Title: alpha-Methylserine

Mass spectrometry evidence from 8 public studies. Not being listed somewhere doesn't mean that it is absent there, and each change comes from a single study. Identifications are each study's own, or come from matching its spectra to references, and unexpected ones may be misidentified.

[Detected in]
* feces (Mus musculus); 2 studies
* feces (Mus musculus with Bacteroides acidifaciens); 1 study
* feces (Mus musculus with Clostridia); 1 study
* feces (Mus musculus with Escherichia coli); 1 study
* cecum (Mus musculus with microbial community); 1 study
* liver (Mus musculus); 1 study
* cecal contents (Mus musculus); 1 study
* gut (microbial community with Mus musculus); 1 study
* small intestine contents (microbial community with Mus musculus); 1 study
* cecal contents (microbial community with Mus musculus); 1 study
* feces (microbial community with Mus musculus); 1 study

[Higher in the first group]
* fiber-rich vs fiber-free diet, both colonized with 14SM — cecal contents of BALB/c mice colonized with a 14-member synthetic human gut microbiota — 1.7x (n=4)
* 14SM colonization vs germ-free, both on fiber-free diet — cecal contents of BALB/c mice colonized with a 14-member synthetic human gut microbiota vs cecal contents of germ-free BALB/c mice — quantified only in 14SM fiber-free (n=4)
* 14SM colonization vs germ-free, both on fiber-rich diet — cecal contents of BALB/c mice colonized with a 14-member synthetic human gut microbiota vs cecal contents of germ-free BALB/c mice — quantified only in 14SM fiber-rich (n=4)
* Bacteroides acidifaciens colonization vs germ-free — feces of germ-free C57BL/6 mice — 1.9x (n=4)
* Clostridia consortium colonization vs germ-free — feces of germ-free C57BL/6 mice — 2.8x (n=4)